**MYO3B – Myosin-IIIb in Homo sapiens**

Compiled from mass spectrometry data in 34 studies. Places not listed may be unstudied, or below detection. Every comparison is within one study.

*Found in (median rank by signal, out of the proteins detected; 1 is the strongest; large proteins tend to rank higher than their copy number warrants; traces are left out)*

- IMR-32 cells | rank 770 of 3200 (1 study)
- iPSC-derived neurons | rank 1400 of 7600 (2 studies, 1200 to 1600)
- COR-L24 cells | rank 1600 of 8500 (1 study)
- sperm | rank 1300 of 3600 (2 studies, 990 to 1600)
- iPSC-derived endothelial cells | rank 1900 of 6700 (1 study)
- head and neck squamous cell carcinoma tumor | rank 2300 of 9200 (1 study)
- brain | rank 2200 of 6300 (1 study)
- skin tumor | rank 2200 of 6500 (1 study)
- cardiac fibroblasts | rank 1800 of 3900 (1 study)
- ovarian tumor | rank 2700 of 7700 (2 studies, 1700 to 3800)
- iPSC-derived midbrain progenitor cells | rank 2600 of 6700 (1 study)
- temporal cortex | rank 2200 of 4300 (1 study)
- skeletal muscle | rank 2700 of 5100 (1 study)
- HEK293 cells | rank 3600 of 9000 (4 studies, 2700 to 4500)
- breast | rank 3400 of 7300 (1 study)
- substantia nigra | rank 3300 of 5200 (1 study)
- HUVEC | rank 4100 of 6000 (1 study)
- 1BR3-hTERT cells | rank 4500 of 7400 (1 study)
- intestinal organoid monolayers (Homo sapiens with microbial community) | rank 4400 of 6300 (1 study)

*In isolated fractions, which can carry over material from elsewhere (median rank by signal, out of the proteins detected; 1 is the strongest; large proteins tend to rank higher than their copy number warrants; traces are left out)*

- angular gyrus, sarkosyl-insoluble fraction | rank 860 of 4000 (1 study)

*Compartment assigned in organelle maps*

- cytosol | NCI-H1975 cells, NCI-H2009 cells

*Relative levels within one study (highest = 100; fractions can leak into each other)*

- COR-L24 cells 100
- induced pluripotent stem cells 100, iPSC-derived endothelial cells 63, HUVEC 19

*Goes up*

- triple-negative breast tumor vs matched adjacent non-tumor tissue — surgically resected breast tissue from patients with triple-negative breast cancer — 2.1-fold (n=9)
- toxic epidermal necrolysis vs healthy skin — pan-cytokeratin-positive keratinocytes laser-microdissected from FFPE skin biopsies of people — 3.3-fold (n=5)
- ZNF217 knockout vs wild type — human RC-K8 lymphoma cell clones — 2.8-fold (n=4)
- hypoxia vs normoxia, both at pH 7.4 — human SW1222 colorectal cancer cells — 2-fold (n=3)
- H2O2 (20 min) vs untreated — chromatin fraction of human U2OS cells — 1.8-fold (n=4)
- H2O2 (60 min) vs untreated — chromatin fraction of human U2OS cells — 1.6-fold (n=4)

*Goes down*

- 22Rv1 prostate cancer cells vs benign RWPE-1 cells, both in MEM — human 22Rv1 prostate cancer cells vs human RWPE-1 benign prostate epithelial cells — 10-fold (n=3)
- iPSC 201B7 vs parental dermal fibroblasts — human induced pluripotent stem cells 201B7 vs human dermal fibroblasts HDF1388 in culture — quantified only in Fibroblasts (n=3)
- LNCaP prostate cancer cells vs benign RWPE-1 cells, both in MEM — human LNCaP prostate cancer cells vs human RWPE-1 benign prostate epithelial cells — 15-fold (n=3)
- IFN-γ (48 h) vs no IFN-γ, both with negative control siRNA — human NCI-H1944 lung adenocarcinoma cells — 1.3-fold (n=3)

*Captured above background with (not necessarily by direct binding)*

- anti-AAK1 IP from wild-type vs AAK1 knockout cells — anti-AAK1 immunoprecipitates from human hTERT RPE1 cells — 8.6-fold (n=4)

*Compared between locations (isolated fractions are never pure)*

- HUVECs vs iPSCs — Homo sapiens — 5.2-fold lower (n=3)

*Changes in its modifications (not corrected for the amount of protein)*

- S1135 phosphorylation (Q8WXR4): MRTX1257 (72 h) vs DMSO — human NCI-H358 lung cancer cells — 2-fold higher (n=4)
- S1162 phosphorylation (Q8WXR4): ZNF217 knockout vs wild type — human RC-K8 lymphoma cell clones — 5.1-fold higher (n=4)
- S1312 phosphorylation (Q8WXR4): ZNF217 knockout vs wild type — human RC-K8 lymphoma cell clones — 3.3-fold higher (n=4)